**CHLRE_09g416850v5 (Rhodanese domain-containing protein) in Chlamydomonas reinhardtii**

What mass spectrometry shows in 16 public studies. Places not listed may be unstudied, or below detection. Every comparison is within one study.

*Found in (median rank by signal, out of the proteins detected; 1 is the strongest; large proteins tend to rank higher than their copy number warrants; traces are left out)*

  cultured cells	#1200 of 2700 (14 studies, middle half 740 to 1500)

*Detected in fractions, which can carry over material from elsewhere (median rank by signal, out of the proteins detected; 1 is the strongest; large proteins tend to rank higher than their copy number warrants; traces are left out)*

  thylakoids, BN-PAGE gel region	#150 of 820 (1 study)

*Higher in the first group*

  very low CO2 (24 h) vs high CO2, in wild type [Chlamydomonas reinhardtii CC-4349 cells grown photoautotrophically]: 2.5-fold (n=6)

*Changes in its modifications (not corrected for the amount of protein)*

  S1434 phosphorylation (CHLRE_09g416850v5): high light for 24 h vs normal light [Chlamydomonas reinhardtii cells grown photoautotrophically in TP medium (strains CC-124, CC-125 and CC-4375 IFT46::YFP)]: 1.6-fold higher (n=12)